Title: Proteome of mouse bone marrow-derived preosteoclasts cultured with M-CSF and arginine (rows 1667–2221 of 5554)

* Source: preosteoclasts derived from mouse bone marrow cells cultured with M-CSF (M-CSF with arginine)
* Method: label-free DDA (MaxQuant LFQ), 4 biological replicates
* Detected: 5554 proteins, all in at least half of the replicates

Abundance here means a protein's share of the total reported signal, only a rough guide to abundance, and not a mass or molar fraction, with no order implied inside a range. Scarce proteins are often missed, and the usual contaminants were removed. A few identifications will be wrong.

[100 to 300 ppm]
Delta-1-pyrroline-5-carboxylate dehydrogenase, mitochondrial (Aldh4a1); 3-hydroxyisobutyrate dehydrogenase, mitochondrial (Hibadh); Pyruvate carboxylase, mitochondrial (Pc); Signal recognition particle receptor subunit alpha (Srpra).

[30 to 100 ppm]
RIKEN cDNA 9930111J21 gene 2 (9930111J21Rik2); ATP-binding cassette sub-family A member 9 (Abca9); ATP-dependent translocase ABCB1 (Abcb1b/Abcb1a); ATP-binding cassette sub-family D member 1 (Abcd1); ATP-binding cassette sub-family F member 2 (Abcf2); Isobutyryl-CoA dehydrogenase, mitochondrial (Acad8); Short/branched chain specific acyl-CoA dehydrogenase, mitochondrial (Acadsb); Arf-GAP with coiled-coil, ANK repeat and PH domain-containing protein 2 (Acap2); Cis-aconitate decarboxylase (Acod1); Medium-chain acyl-CoA ligase ACSF2, mitochondrial (Acsf2); Long-chain-fatty-acid--CoA ligase 5 (Acsl5); Acetyl-coenzyme A synthetase 2-like, mitochondrial (Acss1); Disintegrin and metalloproteinase domain-containing protein 17 (Adam17); ArfGAP with dual PH domains 1 (Adap1); Arf-GAP with dual PH domain-containing protein 2 (Adap2); Mitochondrial inner membrane m-AAA protease component AFG3L2 (Afg3l2); AH receptor-interacting protein (Aip).
1,5-anhydro-D-fructose reductase (Akr1e2); RAC-alpha serine/threonine-protein kinase (Akt1); CD166 antigen (Alcam); Methylmalonate-semialdehyde/malonate-semialdehyde dehydrogenase [acylating], mitochondrial (Aldh6a1); Dolichyl-phosphate beta-glucosyltransferase (Alg5); Polyunsaturated fatty acid 5-lipoxygenase (Alox5); AMP deaminase 2 (Ampd2); Ankyrin repeat domain-containing protein 13A (Ankrd13a); Acyloxyacyl hydrolase (Aoah); AP-1 complex subunit sigma-1A (Ap1s1); Methylthioribulose-1-phosphate dehydratase (Apip); DNA dC->dU-editing enzyme APOBEC-3 (Apobec3); Apolipoprotein B receptor (Apobr); MICOS complex subunit Mic27 (Apool); DCC-interacting protein 13-alpha (Appl1); RNA helicase aquarius (Aqr); ADP-ribosylation factor 5 (Arf5).
Brefeldin A-inhibited guanine nucleotide-exchange protein 2 (Arfgef2); Arfaptin-1 (Arfip1); Arginine and glutamate-rich protein 1 (Arglu1); Rho GTPase-activating protein 30 (Arhgap30); Rho GTPase activating protein 4 (Arhgap4); Rho GTPase activating protein 9 (Arhgap9); Rho guanine nucleotide exchange factor 10-like protein (Arhgef10l); E3 ubiquitin-protein ligase ARIH1 (Arih1); Arsenite methyltransferase (As3mt); Arf-GAP with SH3 domain, ANK repeat and PH domain-containing protein 1 (Asap1); Activating signal cointegrator 1 complex subunit 3 (Ascc3); Tether containing UBX domain for GLUT4 (Aspscr1); Sodium/potassium-transporting ATPase subunit alpha-3 (Atp1a3); ATP synthase F(0) complex subunit k, mitochondrial (Atp5mk); V-type proton ATPase subunit S1 (Atp6ap1); Phospholipid-transporting ATPase IA (Atp8a1); Lipid droplet-regulating VLDL assembly factor AUP1 (Aup1).
BAG family molecular chaperone regulator 1 (Bag1); Large proline-rich protein BAG6 (Bag6); BolA-like protein 2 (Bola2); Serine hydrolase BPHL (Bphl); 3'(2'),5'-bisphosphate nucleotidase 1 (Bpnt1); Protein BRICK1 (Brk1); B-TFIID TATA-box binding protein associated factor 1 (Btaf1); Transcription factor BTF3 homolog 4 (Btf3l4); Protein BUD31 homolog (Bud31); eIF5-mimic protein 1 (Bzw2); Complement C1q subcomponent subunit A (C1qa); C5a anaphylatoxin chemotactic receptor 1 (C5ar1); Caspase-3 (Casp3); Calpastatin (Cast); Coiled-coil and C2 domain-containing protein 1B (Cc2d1b); Coiled-coil domain-containing protein 88B (Ccdc88b); CD9 antigen (Cd9).
Cell division cycle 5-like protein (Cdc5l); Cyclin-dependent kinase 11B (Cdk11b); Cyclin-dependent kinase 2 (Cdk2); Cyclin-dependent kinase 6 (Cdk6); Ceramide transfer protein (Cert1); MICOS complex subunit Mic19 (Chchd3); Calcium homeostasis endoplasmic reticulum protein (Cherp); Charged multivesicular body protein 1B1 (Chmp1b1); Charged multivesicular body protein 2a (Chmp2a); CDGSH iron-sulfur domain-containing protein 1 (Cisd1); CDGSH iron-sulfur domain-containing protein 2 (Cisd2); CLIP-associating protein 2 (Clasp2); Putative lipid scramblase CLPTM1 (Clptm1); Clustered mitochondria protein homolog (Cluh); Calponin-2 (Cnn2); Protein canopy homolog 2 (Cnpy2); Bifunctional coenzyme A synthase (Coasy).
Conserved oligomeric Golgi complex subunit 5 (Cog5); COMM domain-containing protein 10 (Commd10); COMM domain-containing protein 2 (Commd2); COMM domain-containing protein 3 (Commd3); COP9 signalosome complex subunit 3 (Cops3); COP9 signalosome complex subunit 5 (Cops5); COP9 signalosome complex subunit 6 (Cops6); Cytochrome c oxidase subunit 6B1 (Cox6b1); Copine-2 (Cpne2); Cleavage and polyadenylation specificity factor subunit 1 (Cpsf1); Cleavage and polyadenylation specificity factor subunit 3 (Cpsf3); Adapter molecule crk (Crk); Cytokine receptor-like factor 3 (Crlf3); Quinone oxidoreductase-like protein 1 (Cryzl1); Casein kinase I isoform alpha (Csnk1a1); Casein kinase II subunit alpha' (Csnk2a2); Casein kinase II subunit beta (Csnk2b).
Cysteine and glycine-rich protein 1 (Csrp1); Cleavage stimulation factor subunit 3 (Cstf3); C-terminal-binding protein 1 (Ctbp1); Beta-catenin-like protein 1 (Ctnnbl1); Catenin delta-1 (Ctnnd1); CTP synthase 1 (Ctps1); Cytochrome b5 type B (Cyb5b); Cytochrome P450 20A1 (Cyp20a1); CYFIP-related Rac1 interactor A (Cyria); Cytohesin-4 (Cyth4); Acyl-CoA-binding protein (Dbi); Protein DDI1 homolog 2 (Ddi2); D-dopachrome decarboxylase (Ddt); DENN domain-containing protein 10 (Dennd10); Diacylglycerol kinase zeta (Dgkz); Dihydroorotate dehydrogenase (quinone), mitochondrial (Dhodh); Dehydrogenase/reductase SDR family member 11 (Dhrs11).
ATP-dependent RNA helicase DHX29 (Dhx29); Exosome complex exonuclease RRP44 (Dis3); DnaJ homolog subfamily A member 1 (Dnaja1); DnaJ homolog subfamily B member 1 (Dnajb1); DnaJ homolog subfamily C member 10 (Dnajc10); DnaJ homolog subfamily C member 11 (Dnajc11); DnaJ homolog subfamily C member 7 (Dnajc7); DnaJ homolog subfamily C member 9 (Dnajc9); Dedicator of cytokinesis protein 1 (Dock1); Docking protein 2 (Dok2); Dolichol-phosphate mannosyltransferase subunit 1 (Dpm1); Dipeptidyl peptidase 9 (Dpp9); Developmentally-regulated GTP-binding protein 2 (Drg2); Thymidylate kinase (Dtymk); Enoyl-CoA delta isomerase 2 (Eci2); Enhancer of mRNA-decapping protein 4 (Edc4); Elongation factor-like GTPase 1 (Efl1).
Protein EFR3 homolog A (Efr3a); EH domain-binding protein 1-like protein 1 (Ehbp1l1); Eukaryotic translation initiation factor 1 (Eif1/Eif1b); Interferon-induced, double-stranded RNA-activated protein kinase (Eif2ak2); Eukaryotic translation initiation factor 3 subunit G (Eif3g); Eukaryotic translation initiation factor 3 subunit J-A (Eif3j1/Eif3j2); Eukaryotic translation initiation factor 4H (Eif4h); Engulfment and cell motility protein 2 (Elmo2); Elongator complex protein 1 (Elp1); Endoplasmic reticulum membrane protein complex subunit 7 (Emc7); Echinoderm microtubule-associated protein-like 4 (Eml4); Ectonucleoside triphosphate diphosphohydrolase 1 (Entpd1); Erlin-1 (Erlin1); RNA-binding protein EWS (Ewsr1); Exocyst complex component 1 (Exoc1); Exocyst complex component 2 (Exoc2); Exocyst complex component 4 (Exoc4).
Exocyst complex component 5 (Exoc5); Exocyst complex component 7 (Exoc7); Exocyst complex component 8 (Exoc8); Fatty acid-binding protein, brain (Fabp7); Protein FAM98B (Fam98b); rRNA 2'-O-methyltransferase fibrillarin (Fbl); Fibrillin-1 (Fbn1); Ferrochelatase, mitochondrial (Fech); Tyrosine-protein kinase Fes/Fps (Fes); FH1/FH2 domain-containing protein 1 (Fhod1); Peptidyl-prolyl cis-trans isomerase FKBP1A (Fkbp1a); Peptidyl-prolyl cis-trans isomerase FKBP3 (Fkbp3); Flotillin-1 (Flot1); Flotillin-2 (Flot2); RNA-binding protein FXR1 (Fxr1); Galactocerebrosidase (Galc); Polypeptide N-acetylgalactosaminyltransferase 1 (Galnt1).
Polypeptide N-acetylgalactosaminyltransferase 2 (Galnt2); H/ACA ribonucleoprotein complex subunit 1 (Gar1); Transcriptional repressor p66-beta (Gatad2b); Glutamine amidotransferase-like class 1 domain-containing protein 1 (Gatd1); Golgi-specific brefeldin A-resistance guanine nucleotide exchange factor 1 (Gbf1); Guanylate-binding protein 2 (Gbp2); Guanylate-binding protein 9 (Gbp9); Lysophospholipase D GDPD1 (Gdpd1); Elongation factor G, mitochondrial (Gfm1); ADP-ribosylation factor-binding protein GGA1 (Gga1); Glycerol kinase (Gk); glutathione transferase (Gm20441); GDP-mannose 4,6 dehydratase (Gmds); Golgin subfamily A member 3 (Golga3); Golgi reassembly-stacking protein 2 (Gorasp2); G-protein-signaling modulator 3 (Gpsm3); Glyoxylate reductase/hydroxypyruvate reductase (Grhpr).
GRIP1-associated protein 1 (Gripap1); Glycogen synthase kinase-3 beta (Gsk3b); Glutathione synthetase (Gss); General transcription factor II-I (Gtf2i); GTP-binding protein 1 (Gtpbp1); GTP-binding protein 4 (Gtpbp4); H-2 class II histocompatibility antigen, A-B alpha chain (H2-Aa); Histone H2A type 2-B (H2ac21); Very-long-chain (3R)-3-hydroxyacyl-CoA dehydratase 3 (Hacd3); HEAT repeat-containing protein 5A (Heatr5a); HEAT repeat-containing protein 5B (Heatr5b); Heme-binding protein 1 (Hebp1); E3 ubiquitin-protein ligase HECTD1 (Hectd1); E3 ubiquitin-protein ligase HECTD3 (Hectd3); Probable E3 ubiquitin-protein ligase HERC4 (Herc4); Heparan-alpha-glucosaminide N-acetyltransferase (Hgsnat); 3-hydroxyisobutyryl-CoA hydrolase, mitochondrial (Hibch).
Histone PARylation factor 1 (Hpf1); Heparanase (Hpse); Inactive hydroxysteroid dehydrogenase-like protein 1 (Hsdl1); Voltage-gated hydrogen channel 1 (Hvcn1); Isoamyl acetate-hydrolyzing esterase 1 homolog (Iah1); Intercellular adhesion molecule 1 (Icam1); Alpha-L-iduronidase (Idua); Interferon-induced 35 kDa protein homolog (Ifi35); Interferon-induced helicase C domain-containing protein 1 (Ifih1); Interferon-induced transmembrane protein 3 (Ifitm3); Immunity-related GTPase family M protein 3 (Igtp); Inhibitor of nuclear factor kappa-B kinase subunit beta (Ikbkb); Inhibitor of nuclear factor kappa-B kinase subunit epsilon (Ikbke); Pro-interleukin-16 (Il16); Integrator complex subunit 3 (Ints3); Interleukin-1 receptor-associated kinase 4 (Irak4); Interferon regulatory factor 5 (Irf5).
Isochorismatase domain-containing protein 2A (Isoc2a); E3 ubiquitin-protein ligase Itchy (Itch); Lysine-specific histone demethylase 1A (Kdm1a); Kinesin-like protein KIF2A (Kif2a); Importin subunit alpha-4 (Kpna3); GTPase KRas (Kras); Serine beta-lactamase-like protein LACTB, mitochondrial (Lactb); Endoribonuclease LACTB2 (Lactb2); Ragulator complex protein LAMTOR1 (Lamtor1); Ragulator complex protein LAMTOR5 (Lamtor5); Neutrophil gelatinase-associated lipocalin (Lcn2); Galectin-8 (Lgals8); DNA ligase 1 (Lig1); Hormone-sensitive lipase (Lipe); Protein ERGIC-53 (Lman1); Lysophosphatidylcholine acyltransferase 1 (Lpcat1); Lysophospholipid acyltransferase 5 (Lpcat3).
Leucine-rich repeat and calponin homology domain-containing protein 4 (Lrch4); U6 snRNA-associated Sm-like protein LSm2 (Lsm2); U6 snRNA-associated Sm-like protein LSm4 (Lsm4); U6 snRNA-associated Sm-like protein LSm6 (Lsm6); U6 snRNA-associated Sm-like protein LSm8 (Lsm8); E3 ubiquitin-protein ligase listerin (Ltn1); Latexin (Lxn); MAP kinase-activating death domain protein (Madd); Protein mago nashi homolog (Magoh); Alpha-mannosidase 2C1 (Man2c1); Microtubule-associated protein 4 (Map4); Mitogen-activated protein kinase 9 (Mapk9); MARCKS-related protein (Marcksl1); Serine/threonine-protein kinase MARK2 (Mark2); Methionine adenosyltransferase 2 subunit beta (Mat2b); Methylcrotonoyl-CoA carboxylase subunit alpha, mitochondrial (Mccc1); Enoyl-[acyl-carrier-protein] reductase, mitochondrial (Mecr).
Protein MEMO1 (Memo1); [F-actin]-monooxygenase MICAL1 (Mical1); Mixed lineage kinase domain-like protein (Mlkl); Methylmalonyl-CoA mutase, mitochondrial (Mmut); MORC family CW-type zinc finger protein 3 (Morc3); Motile sperm domain-containing protein 2 (Mospd2); Mannose-P-dolichol utilization defect 1 protein (Mpdu1); 3-mercaptopyruvate sulfurtransferase (Mpst); Methylthioribose-1-phosphate isomerase (Mri1); Large ribosomal subunit protein bL12m (Mrpl12); Large ribosomal subunit protein mL37 (Mrpl37); Protein LYRIC (Mtdh); Serine/threonine-protein kinase mTOR (Mtor); Diphosphomevalonate decarboxylase (Mvd); Myeloid-derived growth factor (Mydgf); Myosin-14 (Myh14); N-alpha-acetyltransferase 25, NatB auxiliary subunit (Naa25).
N-acylethanolamine-hydrolyzing acid amidase (Naaa); Nascent polypeptide-associated complex subunit alpha, muscle-specific form (Naca); NAD kinase (Nadk); Baculoviral IAP repeat-containing protein 1b (Naip2); Napsin-A (Napsa); ATP-dependent (S)-NAD(P)H-hydrate dehydratase (Naxd); Neurobeachin-like protein 2 (Nbeal2); Condensin complex subunit 1 (Ncapd2); Nuclear cap-binding protein subunit 1 (Ncbp1); BOS complex subunit NCLN (Ncln); NADH dehydrogenase [ubiquinone] 1 alpha subcomplex subunit 10, mitochondrial (Ndufa10); NADH dehydrogenase [ubiquinone] 1 alpha subcomplex subunit 13 (Ndufa13); NADH dehydrogenase [ubiquinone] 1 alpha subcomplex subunit 2 (Ndufa2); NADH dehydrogenase [ubiquinone] 1 alpha subcomplex subunit 6 (Ndufa6); NADH dehydrogenase [ubiquinone] 1 alpha subcomplex subunit 7 (Ndufa7); Acyl carrier protein, mitochondrial (Ndufab1); NADH dehydrogenase [ubiquinone] 1 beta subcomplex subunit 10 (Ndufb10).
NADH dehydrogenase [ubiquinone] 1 beta subcomplex subunit 3 (Ndufb3); NADH dehydrogenase [ubiquinone] 1 beta subcomplex subunit 4 (Ndufb4); NADH dehydrogenase [ubiquinone] 1 beta subcomplex subunit 7 (Ndufb7); NADH dehydrogenase [ubiquinone] 1 beta subcomplex subunit 9 (Ndufb9); NADH dehydrogenase [ubiquinone] 1 subunit C2 (Ndufc2); NADH dehydrogenase [ubiquinone] iron-sulfur protein 4, mitochondrial (Ndufs4); NADH dehydrogenase [ubiquinone] iron-sulfur protein 5 (Ndufs5); NADH dehydrogenase [ubiquinone] iron-sulfur protein 6, mitochondrial (Ndufs6); NADH dehydrogenase [ubiquinone] flavoprotein 2, mitochondrial (Ndufv2); Serine/threonine-protein kinase Nek9 (Nek9); Ribosome quality control complex subunit NEMF (Nemf); Nuclear factor NF-kappa-B p100 subunit (Nfkb2); Cysteine desulfurase (Nfs1); NHL repeat-containing protein 2 (Nhlrc2); NIF3-like protein 1 (Nif3l1); Nipped-B-like protein (Nipbl); Protein NipSnap homolog 2 (Nipsnap2).
N-myc-interactor (Nmi); Probable aminopeptidase NPEPL1 (Npepl1); Nuclear protein localization protein 4 homolog (Nploc4); Ribosyldihydronicotinamide dehydrogenase [quinone] (Nqo2); Sterol-4-alpha-carboxylate 3-dehydrogenase, decarboxylating (Nsdhl); NEDD8 ultimate buster 1 (Nub1); Nucleobindin-2 (Nucb2); Tudor-interacting repair regulator protein (Nudt16l1); Nuclear pore complex protein Nup107 (Nup107); Nuclear pore complex protein Nup133 (Nup133); Nuclear pore complex protein Nup160 (Nup160); Nucleoporin NUP188 (Nup188); Nuclear pore complex protein Nup54 (Nup54); Nuclear pore complex protein Nup98-Nup96 (Nup98); Nuclear RNA export factor 1 (Nxf1); 2'-5'-oligoadenylate synthase-like protein 2 (Oasl2); Oxidation resistance protein 1 (Oxr1).
MLV-related proviral Env polyprotein (P10404); P2X purinoceptor 7 (P2rx7); RNA polymerase II-associated factor 1 homolog (Paf1); Platelet-activating factor acetylhydrolase IB subunit alpha2 (Pafah1b2); Platelet-activating factor acetylhydrolase IB subunit alpha1 (Pafah1b3); Bifunctional 3'-phosphoadenosine 5'-phosphosulfate synthase 1 (Papss1); Bifunctional 3'-phosphoadenosine 5'-phosphosulfate synthase 2 (Papss2); Beta-parvin (Parvb); Gamma-parvin (Parvg); Choline-phosphate cytidylyltransferase A (Pcyt1a); Protein RRP5 homolog (Pdcd11); Programmed cell death protein 6 (Pdcd6); cGMP-dependent 3',5'-cyclic phosphodiesterase (Pde2a); Pyruvate dehydrogenase protein X component, mitochondrial (Pdhx); PDZ and LIM domain protein 4 (Pdlim4); PDZ and LIM domain protein 5 (Pdlim5); Astrocytic phosphoprotein PEA-15 (Pea15).
Prefoldin subunit 1 (Pfdn1); Prefoldin subunit 2 (Pfdn2); Prefoldin subunit 5 (Pfdn5); Prefoldin subunit 6 (Pfdn6); GPI inositol-deacylase (Pgap1); Peptidoglycan recognition protein 1 (Pglyrp1); Glucose 1,6-bisphosphate synthase (Pgm2l1); Phosphoacetylglucosamine mutase (Pgm3); Phosphatidylinositol 4-kinase type 2-alpha (Pi4k2a); GPI-anchor transamidase component PIGT (Pigt); Phosphatidylinositol 4,5-bisphosphate 3-kinase catalytic subunit delta isoform (Pik3cd); Phosphoinositide 3-kinase regulatory subunit 4 (Pik3r4); 1-phosphatidylinositol 4,5-bisphosphate phosphodiesterase beta-3 (Plcb3); Plasminogen receptor (KT) (Plgrkt); Perilipin-3 (Plin3); Procollagen-lysine,2-oxoglutarate 5-dioxygenase 1 (Plod1); Proteolipid protein 2 (Plp2).
Phospholipid transfer protein (Pltp); Plexin-A1 (Plxna1); Pinin (Pnn); Pyridoxine-5'-phosphate oxidase (Pnpo); DNA polymerase delta catalytic subunit (Pold1); Serum paraoxonase/lactonase 3 (Pon3); Peptidyl-prolyl cis-trans isomerase H (Ppih); Peptidyl-prolyl cis-trans isomerase-like 1 (Ppil1); Protein phosphatase 1G (Ppm1g); Serine/threonine-protein phosphatase PP1-beta catalytic subunit (Ppp1cb); Protein phosphatase 1 regulatory subunit 12A (Ppp1r12a); Neurabin-2 (Ppp1r9b); Serine/threonine-protein phosphatase 4 regulatory subunit 3A (Ppp4r3a); Serine/threonine-protein phosphatase 5 (Ppp5c); Serine/threonine-protein phosphatase 6 regulatory subunit 1 (Ppp6r1); Guanine nucleotide-exchange factor SEC12 (Preb); 5'-AMP-activated protein kinase catalytic subunit alpha-1 (Prkaa1).
5'-AMP-activated protein kinase subunit gamma-1 (Prkag1); cAMP-dependent protein kinase type II-beta regulatory subunit (Prkar2b); U4/U6 small nuclear ribonucleoprotein Prp31 (Prpf31); Pre-mRNA-splicing factor 38A (Prpf38a); U4/U6 small nuclear ribonucleoprotein Prp4 (Prpf4); Ribose-phosphate pyrophosphokinase 1 (Prps1); Proteasome activator complex subunit 4 (Psme4); Paraspeckle component 1 (Pspc1); Proline-serine-threonine phosphatase-interacting protein 1 (Pstpip1); Proline-serine-threonine phosphatase-interacting protein 2 (Pstpip2); Prostaglandin reductase 2 (Ptgr2); Prostaglandin G/H synthase 1 (Ptgs1); Parathymosin (Ptms); Tyrosine-protein phosphatase non-receptor type 13 (Ptpn13); Receptor-type tyrosine-protein phosphatase alpha (Ptpra); Peptidyl-tRNA hydrolase 2, mitochondrial (Ptrh2); 6-pyruvoyl tetrahydrobiopterin synthase (Pts).
Transcriptional activator protein Pur-alpha (Pura); Transcriptional regulator protein Pur-beta (Purb); Paxillin (Pxn); Pyrroline-5-carboxylate reductase 3 (Pycr3); Queuosine 5'-phosphate N-glycosylase/hydrolase (QNG1); Rab11 family-interacting protein 5 (Rab11fip5); Rab3 GTPase-activating protein catalytic subunit (Rab3gap1); Ras-related protein Rab-4B (Rab4b); Geranylgeranyl transferase type-2 subunit alpha (Rabggta); Guanine nucleotide exchange factor MSS4 (Rabif); Double-strand-break repair protein rad21 homolog (Rad21); UV excision repair protein RAD23 homolog A (Rad23a); mRNA export factor (Rae1); Ran-binding protein 3 (Ranbp3); Ras-related protein Rap-2b (Rap2b); Ras GTPase-activating protein 1 (Rasa1); Ras association domain-containing protein 2 (Rassf2).
Ribonucleoprotein PTB-binding 1 (Raver1); RNA-binding protein 25 (Rbm25); RNA-binding protein 4B (Rbm4b/Rbm4); RNA-binding protein 8A (Rbm8a); Regulator of chromosome condensation (Rcc1); Retinol dehydrogenase 11 (Rdh11); Transcription factor p65 (Rela); Protein RER1 (Rer1); Oligoribonuclease, mitochondrial (Rexo2); Replication factor C subunit 2 (Rfc2); Raftlin (Rftn1); Receptor-interacting serine/threonine-protein kinase 3 (Ripk3); mRNA cap guanine-N(7) methyltransferase (Rnmt); Rho-associated protein kinase 1 (Rock1); Replication protein A 70 kDa DNA-binding subunit (Rpa1); Ribose-5-phosphate isomerase (Rpia); Ribosomal protein eL22-like 1 (Rpl22l1).
Large ribosomal subunit protein eL38 (Rpl38); Protein RUFY3 (Rufy3); Scaffold attachment factor B1 (Safb); Small COPII coat GTPase SAR1B (Sar1b); SAM and SH3 domain-containing protein 3 (Sash3); Ribosome maturation protein SBDS (Sbds); Selenocysteine lyase (Scly); N-terminal kinase-like protein (Scyl1); SCY1-like protein 2 (Scyl2); Stromal cell-derived factor 2-like protein 1 (Sdf2l1); Signal peptidase complex catalytic subunit SEC11A (Sec11a); Vesicle-trafficking protein SEC22b (Sec22b); Protein transport protein Sec61 subunit beta (Sec61b); Translocation protein SEC62 (Sec62); Protein sel-1 homolog 1 (Sel1l); Selenide, water dikinase 1 (Sephs1); Small glutamine-rich tetratricopeptide repeat-containing protein alpha (Sgta).
SH3 and PX domain-containing protein 2B (Sh3pxd2b); Serine hydroxymethyltransferase, cytosolic (Shmt1); Signal-induced proliferation-associated protein 1 (Sipa1); NAD-dependent protein deacetylase sirtuin-2 (Sirt2); S-phase kinase-associated protein 1 (Skp1); Solute carrier family 12 member 6 (Slc12a6); Solute carrier family 12 member 9 (Slc12a9); Glucose-6-phosphate exchanger SLC37A2 (Slc37a2); SWI/SNF-related matrix-associated actin-dependent regulator of chromatin subfamily D member 2 (Smarcd2); SWI/SNF-related matrix-associated actin-dependent regulator of chromatin subfamily E member 1 (Smarce1); Synaptosomal-associated protein 23 (Snap23); U5 small nuclear ribonucleoprotein 40 kDa protein (Snrnp40); U2 small nuclear ribonucleoprotein A' (Snrpa1); U2 small nuclear ribonucleoprotein B'' (Snrpb2); Small nuclear ribonucleoprotein F (Snrpf); Sorting nexin-17 (Snx17); Sp110 nuclear body protein (Sp110).
C-Jun-amino-terminal kinase-interacting protein 4 (Spag9); Cytospin-B (Specc1); Maspardin (Spg21); S1 RNA-binding domain-containing protein 1 (Srbd1); Signal recognition particle 9 kDa protein (Srp9); Serine/arginine repetitive matrix protein 2 (Srrm2); Serine/arginine-rich splicing factor 10 (Srsf10); Serine/arginine-rich splicing factor 6 (Srsf6); Stromal interaction molecule 1 (Stim1); Stimulator of interferon genes protein (Sting1); Stomatin-like protein 2, mitochondrial (Stoml2); Dolichyl-diphosphooligosaccharide--protein glycosyltransferase subunit STT3B (Stt3b); Syntaxin-4 (Stx4); Small ubiquitin-related modifier 1 (Sumo1); Transcription elongation factor SPT6 (Supt6h); Symplekin (Sympk); TBC1 domain family member 13 (Tbc1d13).
TBC1 domain family member 22A (Tbc1d22a); TBC1 domain family member 5 (Tbc1d5); Tubulin-folding cofactor B (Tbcb); Serine/threonine-protein kinase TBK1 (Tbk1); F-box-like/WD repeat-containing protein TBL1XR1 (Tbl1xr1); TFG protein (Tfg); THO complex subunit 1 (Thoc1); THUMP domain-containing protein 1 (Thumpd1); Nucleolysin TIAR (Tial1); Mitochondrial import inner membrane translocase subunit Tim13 (Timm13); Transmembrane emp24 domain-containing protein 4 (Tmed4); Transmembrane protein 33 (Tmem33); Tumor necrosis factor alpha-induced protein 8-like protein 2 (Tnfaip8l2); Transportin-3 (Tnpo3); Tensin-3 (Tns3); Target of Myb1 membrane trafficking protein (Tom1); DNA topoisomerase 2-alpha (Top2a).
Tropomyosin 1, alpha (Tpm1); Translocating chain-associated membrane protein 1 (Tram1); Trafficking protein particle complex subunit 11 (Trappc11); Trafficking protein particle complex subunit 3 (Trappc3); Trafficking protein particle complex subunit 6B (Trappc6b); CCA tRNA nucleotidyltransferase 1, mitochondrial (Trnt1); Transient receptor potential cation channel subfamily V member 2 (Trpv2); Elongation factor Ts, mitochondrial (Tsfm); Tumor susceptibility gene 101 protein (Tsg101); Translin-associated protein X (Tsnax); Translocator protein (Tspo); Tubulin--tyrosine ligase-like protein 12 (Ttll12); Tubulin beta-6 chain (Tubb6); Thioredoxin reductase 2, mitochondrial (Txnrd2); Splicing factor U2AF 35 kDa subunit (U2af1); NEDD8-activating enzyme E1 catalytic subunit (Uba3); Ubiquitin-like modifier-activating enzyme 5 (Uba5).
Ubiquitin-conjugating enzyme E2 Z (Ube2z); Ubiquitin-protein ligase E3A (Ube3a); Ubiquitin conjugation factor E4 A (Ube4a); Ubiquitin conjugation factor E4 B (Ube4b); E3 ubiquitin-protein ligase UBR1 (Ubr1); E3 ubiquitin-protein ligase UBR2 (Ubr2); Nucleolar transcription factor 1 (Ubtf); Uridine-cytidine kinase-like 1 (Uckl1); E3 UFM1-protein ligase 1 (Ufl1); UDP-glucose 6-dehydrogenase (Ugdh); Ubiquitin carboxyl-terminal hydrolase 47 (Usp47); Ubiquitin carboxyl-terminal hydrolase 8 (Usp8); Utrophin (Utrn); Vesicle-associated membrane protein 7 (Vamp7); Guanine nucleotide exchange factor VAV3 (Vav3); Vacuolar protein sorting-associated protein 26B (Vps26b); Vacuolar protein sorting-associated protein 33A (Vps33a).
Vacuolar protein-sorting-associated protein 36 (Vps36); Vam6/Vps39-like protein (Vps39); Vacuolar protein sorting-associated protein 45 (Vps45); Syndetin (Vps50); Vacuolar protein sorting-associated protein 51 homolog (Vps51); Vacuolar protein sorting-associated protein 53 homolog (Vps53); Vesicle transport through interaction with t-SNAREs homolog 1B (Vti1b); von Willebrand factor A domain-containing protein 8 (Vwa8); Actin nucleation-promoting factor WAS (Was); Actin-binding protein WASF2 (Wasf2); WW domain-binding protein 2 (Wbp2); WD repeat and FYVE domain-containing protein 1 (Wdfy1); WD repeat-containing protein 11 (Wdr11); WD repeat-containing protein 18 (Wdr18); WD repeat-containing protein 26 (Wdr26); WD repeat-containing protein 5 (Wdr5); WD repeat-containing protein 82 (Wdr82).
Serine/threonine-protein kinase WNK1 (Wnk1); NEDD4-like E3 ubiquitin-protein ligase WWP1 (Wwp1); Pre-mRNA-splicing factor SYF1 (Xab2); Exportin-T (Xpot); YTH domain-containing family protein 3 (Ythdf3); Zinc finger CCCH-type antiviral protein 1 (Zc3hav1); CAAX prenyl protease 1 homolog (Zmpste24).